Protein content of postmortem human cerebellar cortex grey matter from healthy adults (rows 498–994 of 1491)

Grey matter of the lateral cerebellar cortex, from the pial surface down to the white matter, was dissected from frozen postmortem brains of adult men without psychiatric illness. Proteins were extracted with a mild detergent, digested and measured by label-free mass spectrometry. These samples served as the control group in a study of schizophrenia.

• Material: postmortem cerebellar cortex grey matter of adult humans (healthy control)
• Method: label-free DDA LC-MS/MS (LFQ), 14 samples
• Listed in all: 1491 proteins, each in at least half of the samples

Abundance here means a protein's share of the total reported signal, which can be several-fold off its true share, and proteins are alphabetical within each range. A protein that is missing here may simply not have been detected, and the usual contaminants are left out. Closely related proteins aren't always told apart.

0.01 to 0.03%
ABLIM1 [O14639]; ACADM [P11310]; ACADSB [P45954]; ACADVL [P49748]; ACSL6 [Q9UKU0]; ACTR1A [P61163]; ACTR2 [P61160]; ACYP2 [P14621]; ADAM22 [Q9P0K1]; ADH5 [P11766]; AGK [Q53H12].
AGL [P35573]; AHSA1 [O95433]; AIFM1 [O95831]; AK3 [Q9UIJ7]; AKR1A1 [P14550]; ALDH4A1 [P30038]; ANK1 [P16157]; ANK3 [Q12955]; ANXA1 [P04083]; ANXA7 [P20073]; AP1B1 [Q10567].
AP3B2 [Q13367]; APOD [P05090]; APOE [P02649]; APRT [P07741]; AQP4 [P55087]; ARHGDIA [P52565]; ARL3 [P36405]; ARL6IP5 [O75915]; ARPC1A [Q92747]; ARPC3 [O15145]; ARRB1 [P49407].
ASAH1 [Q13510]; ASRGL1 [Q7L266]; ATIC [P31939]; ATL1 [Q8WXF7]; ATP2B3 [Q16720]; ATP2B4 [P23634]; ATP6AP1 [Q15904]; ATP6AP2 [O75787]; ATP6V1G2 [O95670]; B2M [P61769]; BCAS1 [O75363].
BDH2 [Q9BUT1]; BSN [Q9UPA5]; CA4 [P22748]; CAB39 [Q9Y376]; CACYBP [Q9HB71]; CADM2 [Q8N3J6]; CADM4 [Q8NFZ8]; CADPS [Q9ULU8]; CADPS2 [Q86UW7]; CAMK2D [Q13557]; CAPNS1 [P04632].
CAPZA1 [P52907]; CAPZA2 [P47755]; CAPZB [B1AK87]; CASK [O14936]; CAT [P04040]; CCT3 [P49368]; CD200 [P41217]; CDC37 [Q16543]; CDC42 [P60953]; CHCHD3 [Q9NX63]; CHL1 [O00533].
CKAP5 [Q14008]; CLASP2 [O75122]; CLIP2 [Q9UDT6]; CLTA [P09496]; CLU [P10909]; CMPK1 [P30085]; CNRIP1 [Q96F85]; COL6A3 [P12111]; COPS2 [P61201]; COPS4 [Q9BT78]; CORO1C [Q9ULV4].
COX7A2L [O14548]; CPE [P16870]; CPLX1 [O14810]; CRAT [P43155]; CRYL1 [Q9Y2S2]; CRYZ [Q08257]; CST3 [P01034]; CSTB [P04080]; CTBP1 [Q13363]; CTSB [P07858]; CYB5R1 [Q9UHQ9].
CYFIP2 [Q96F07]; CYRIB [Q9NUQ9]; DAO [P14920]; DARS1 [P14868]; DCTN1 [Q14203]; DCTN3 [O75935]; DDB1 [Q16531]; DDX1 [Q92499]; DDX17 [Q92841]; DDX39B [Q13838]; DDX6 [P26196].
DLG1 [Q12959]; DLG2 [Q15700]; DNAJC5 [Q9H3Z4]; DNAJC6 [O75061]; DNM2 [P50570]; DSTN [P60981]; DTD1 [Q8TEA8]; DYNC1I1 [O14576]; DYNC1LI2 [O43237]; DYNLRB1 [Q9NP97]; ECH1 [Q13011].
EEA1 [Q15075]; EFHD2/EFHD1 [Q96C19]; EIF2S3B/EIF2S3 [Q2VIR3]; EIF4A2 [Q14240]; ENO3 [P13929]; EPB41L1 [Q9H4G0]; EPB41L2 [O43491]; EPDR1 [Q9UM22]; EPRS1 [P07814]; EPS15L1 [Q9UBC2]; ERLIN2 [O94905].
ERP29 [P30040]; FABP3 [P05413]; FAT2 [Q9NYQ8]; FGB [P02675]; FHL1 [Q13642]; FIS1 [Q9Y3D6]; FKBP1A/FKBP1C [P62942]; FKBP2 [P26885]; FLNB [O75369]; FLOT1 [O75955]; FLOT2 [Q14254].
FN3K [Q9H479]; FSCN1 [Q16658]; FUS [P35637]; GABARAPL2 [P60520]; GARS1 [P41250]; GET3 [O43681]; GGH [Q92820]; GJA1 [P17302]; GLS [O94925]; GMPS [P49915]; GNA11 [P29992].
GNAI1/GNAI3 [P63096]; GNAZ [P19086]; GNG7 [O60262]; GPX4 [P36969]; GYG1 [P46976]; HCFC1 [P51610]; HDHD2 [Q9H0R4]; HEBP2 [Q9Y5Z4]; HEPACAM [Q14CZ8]; HIBADH [P31937]; HNRNPC [P07910].
HNRNPDL [O14979]; HNRNPU [Q00839]; HPX [P02790]; HRAS [P01112]; HSD17B12 [Q53GQ0]; HSD17B4 [P51659]; HSDL2 [Q6YN16]; HSPA4L [O95757]; IGLC2/IGLC6 [P0DOY2]; ILF2 [Q12905]; IMPA1 [P29218].
INPP5A [Q14642]; IPO5 [O00410]; KCTD12 [Q96CX2]; KHDRBS1 [Q07666]; KIAA0513 [O60268]; KLC1 [Q07866]; KPNB1 [Q14974]; KTN1 [Q86UP2]; LAMTOR3 [Q9UHA4]; LAP3 [P28838]; LASP1 [Q14847].
LETM1 [O95202]; LGALS3 [P17931]; LIN7A [O14910]; LRPPRC [P42704]; LSAMP [Q13449]; MACF1 [Q9UPN3]; MAPRE2 [Q15555]; MAT2A [P31153]; MATR3 [P43243]; MCAM [P43121]; MECP2 [P51608].
MGLL [Q99685]; MPI [P34949]; MRAS [O14807]; MTCH2 [Q9Y6C9]; MTPN [P58546]; MTX2 [O75431]; MYL6 [P60660]; NACA [Q13765]; NAP1L4 [Q99733]; NAXE [Q8NCW5]; NCS1 [P62166].
NDRG4 [Q9ULP0]; NDUFA10 [O95299]; NDUFA12 [Q9UI09]; NDUFA7 [O95182]; NDUFA8 [P51970]; NDUFAB1 [O14561]; NDUFS4 [O43181]; NDUFV1 [P49821]; NDUFV3 [P56181]; NEBL [O76041]; NEGR1 [Q7Z3B1].
NOVA1 [P51513]; NPTN [Q9Y639]; NPTX1 [Q15818]; NUDC [Q9Y266]; NUDT21 [O43809]; NUTF2 [P61970]; OGDH [Q02218]; OMG [P23515]; OPCML [Q14982]; ORM1 [P02763]; OTUB1 [Q96FW1].
OXR1 [Q8N573]; PABPC1 [P11940]; PACSIN2 [Q9UNF0]; PAFAH1B2 [P68402]; PAICS [P22234]; PAK2 [Q13177]; PALM [O75781]; PCCA [P05165]; PCCB [P05166]; PCLO [Q9Y6V0]; PDCD5 [O14737].
PDHA1 [P08559]; PDHX [O00330]; PDIA4 [P13667]; PDIA6 [Q15084]; PDXK [O00764]; PFKP [Q01813]; PHB2 [Q99623]; PHYHIPL [Q96FC7]; PICALM [Q13492]; PITPNA [Q00169]; PLS3 [P13797].
PMP2 [P02689]; PNP [P00491]; PPA2 [Q9H2U2]; PPP5C [P53041]; PRCP [P42785]; PRKACA/PRKACB [P17612]; PRKCA [P17252]; PRKCSH [P14314]; PRPS1/PRPS2/PRPS1L1 [P60891]; PRXL2A [Q9BRX8]; PSMA2 [P25787].
PSMA5 [P28066]; PSMA7 [O14818]; PSMB1 [P20618]; PSMD11 [O00231]; PSMD7 [P51665]; PSME1 [Q06323]; PSPC1 [Q8WXF1]; PTMA [P06454]; PTPA [Q15257]; PTPN11 [Q06124]; PYGM [P11217].
RAB35 [Q15286]; RAB6B [Q9NRW1]; RACK1 [P63244]; RAD23A [P54725]; RALA [P11233]; RAP1GDS1 [P52306]; RBMX/RBMXL2 [P38159]; RBP1 [P09455]; RHOC [P08134]; RIDA [P52758]; RPH3A [Q9Y2J0].
RPLP0/RPLP0P6 [P05388]; RPLP2 [P05387]; RPS7 [P62081]; RPSA [P08865]; RTCB [Q9Y3I0]; RUFY3 [Q7L099]; S100A13 [Q99584]; S100A6 [P06703]; SAMM50 [Q9Y512]; SCAMP1 [O15126]; SCCPDH [Q8NBX0].
SCLY [Q96I15]; SELENBP1 [Q13228]; SERPINA3 [P01011]; SET/SETSIP [Q01105]; SF3A1 [Q15459]; SF3B1 [O75533]; SLC12A5 [Q9H2X9]; SLC17A7 [Q9P2U7]; SLC25A11 [Q02978]; SLC25A22 [Q9H936]; SLC44A1 [Q8WWI5].
SNRPD3 [P62318]; SPART [Q8N0X7]; SRCIN1 [Q9C0H9]; STK24 [Q9Y6E0]; STMN2 [Q93045]; STX1A [Q16623]; SUCLG1 [P53597]; SYN3 [O14994]; SYNCRIP [O60506]; SYNE1 [Q8NF91]; SYNJ1 [O43426].
TAGLN [Q01995]; TBCA [O75347]; TBCB [Q99426]; TCEAL5/TCEAL3 [Q5H9L2]; TFG [Q92734]; TIAM1 [Q13009]; TIMM9 [Q9Y5J7]; TJP2 [Q9UDY2]; TMED10 [P49755]; TMPO [P42167]; TMT1A [Q9H8H3].
TOMM70 [O94826]; TPD52 [P55327]; TSN [Q15631]; TST [Q16762]; TUBA8 [Q9NY65]; TWF2 [Q6IBS0]; TXNDC17 [Q9BRA2]; TXNL1 [O43396]; U2AF2 [P26368]; UBE2I [P63279]; UBE2L3 [P68036].
UBE2V1 [Q13404]; UFM1 [P61960]; USP5 [P45974]; VAT1 [Q99536]; VCL [P18206]; VPS35 [Q96QK1]; WASF3 [Q9UPY6]; XRCC6 [P12956]; YARS1 [P54577].

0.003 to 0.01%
ACAA2 [P42765]; ACO1 [P21399]; ACTN1 [P12814]; ADAM10 [O14672]; AFG3L2 [Q9Y4W6]; AK2 [P54819]; AKR7A2 [O43488]; APEX1 [P27695]; ARL8A [Q96BM9]; ATOX1 [O00244]; ATP8A1 [Q9Y2Q0]; BCAP31 [P51572]; BDH1 [Q02338]; BGN [P21810]; C4B/C4A [P0C0L5]; CAMK2G [Q13555]; CAMK4 [Q16566]; CAPG [P40121]; CBLN1 [P23435]; CBS [P35520]; CCAR2 [Q8N163]; CORO1A [P31146].
COX17 [Q14061]; CSE1L [P55060]; CSNK2A1/CSNK2A3 [P68400]; CTNNB1 [P35222]; CUL4B [Q13620]; CUL5 [Q93034]; DBNL [Q9UJU6]; DHX9 [Q08211]; DIP2B [Q9P265]; DNAJA1 [P31689]; DNAJA2 [O60884]; DYNC1LI1 [Q9Y6G9]; EDF1 [O60869]; EHD3 [Q9NZN3]; ELAVL1 [Q15717]; ELOB [Q15370]; ENSA [O43768]; EPN1 [Q9Y6I3]; ERC1 [Q8IUD2]; ERP44 [Q9BS26]; EZR [P15311]; FAHD1 [Q6P587].
FARSA [Q9Y285]; FKBP3 [Q00688]; FN3KRP [Q9HA64]; GABARAPL1/GABARAP [Q9H0R8]; GAS7 [O60861]; GDAP1 [Q8TB36]; GLTP [Q9NZD2]; GNAS [P63092]; GNG3 [P63215]; GNPDA1 [P46926]; GPD1 [P21695]; GPD1L [Q8N335]; GPR158 [Q5T848]; GPRIN1 [Q7Z2K8]; GRIA2 [P42262]; GSTM5 [P46439]; GSTT1 [P30711]; HACD3 [Q9P035]; HAPLN1 [P10915]; HAPLN3/HAPLN4 [Q96S86]; HBA2 [G3V1N2]; HBG2/HBG1 [P69892].
HNRNPAB [Q99729]; HP1BP3 [Q5SSJ5]; HPCAL4 [Q9UM19]; IDH3G [P51553]; ITGB1 [P05556]; KIF21A [Q7Z4S6]; KIF5B [P33176]; LRP1 [Q07954]; LSM2 [Q9Y333]; LYN [P07948]; MACROH2A1 [O75367]; MAOA [P21397]; MAPK3 [P27361]; MPP2 [Q14168]; MTHFD1 [P11586]; NCDN [Q9UBB6]; NDUFA3 [O95167]; NEDD8 [Q15843]; NIF3L1 [Q9GZT8]; NPLOC4 [Q8TAT6]; NQO2 [P16083]; NSFL1C [Q9UNZ2].
PAFAH1B3 [Q15102]; PAK1 [Q13153]; PCBP3 [P57721]; PCNP [Q8WW12]; PDAP1 [Q13442]; PFDN5 [Q99471]; PFDN6 [O15212]; PGAM2 [P15259]; PHPT1 [Q9NRX4]; PI4KA [P42356]; PIP4K2A [P48426]; PLCD1 [P51178]; PLCXD3 [Q63HM9]; PNPO [Q9NVS9]; PPP3CB [P16298]; PRELP [P51888]; PREP [P48147]; PSMA3 [P25788]; PSMA4 [P25789]; PSMB3 [P49720]; PSMC2 [P35998]; PSMC3 [P17980].
PSMD2 [Q13200]; PTBP2 [Q9UKA9]; PTGR1 [Q14914]; RAB1B/RAB1C [Q9H0U4]; RAB37 [A8MSP2]; RAB5B [P61020]; RAB8A [P61006]; RAP2A/RAP2C/RAP2B [P10114]; RCN1 [Q15293]; RDX [P35241]; REEP5 [Q00765]; RPL5 [P46777]; RPS18 [P62269]; RPS19 [P39019]; RPS2 [P15880]; RPS21 [P63220]; RPS25 [P62851]; RPS4X [P62701]; RTRAF [Q9Y224]; S100A16 [Q96FQ6]; S100A8 [P05109]; S100A9 [P06702].
SAR1A [Q9NR31]; SCP2 [P22307]; SF1 [Q15637]; SLC1A2 [P43004]; SMAP [O00193]; SORD [Q00796]; SRGAP2/SRGAP2B [O75044]; SRP14 [P37108]; SSB [P05455]; STOML2 [Q9UJZ1]; STRAP [Q9Y3F4]; STX7 [O15400]; SUB1 [P53999]; SUGT1 [Q9Y2Z0]; SV2B [Q7L1I2]; TLN2 [Q9Y4G6]; TMA7 [Q9Y2S6]; TPM2 [P07951]; TPR [P12270]; UBE2M [P61081]; VAPB [O95292]; VTA1 [Q9NP79].
WARS1 [P23381]; WDR48 [Q8TAF3]; XPO1 [O14980]; XRCC5 [P13010].